**Danio rerio zgc:101569 – Uncharacterized protein LOC449822 isoform 1**

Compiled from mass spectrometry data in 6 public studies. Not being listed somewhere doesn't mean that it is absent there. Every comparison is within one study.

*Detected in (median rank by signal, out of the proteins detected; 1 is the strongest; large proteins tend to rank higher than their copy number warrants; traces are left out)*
- liver  rank 1100 of 5200 (1 study)
- PAC2 cells  rank 1300 of 6400 (1 study)
- ventricle  rank 1400 of 5000 (1 study)
- atrium  rank 1500 of 5300 (1 study)
- larva  rank 3100 of 6000 (1 study)
- embryo  rank 3500 of 7700 (1 study)
- larval trunk  rank 3900 of 5700 (1 study)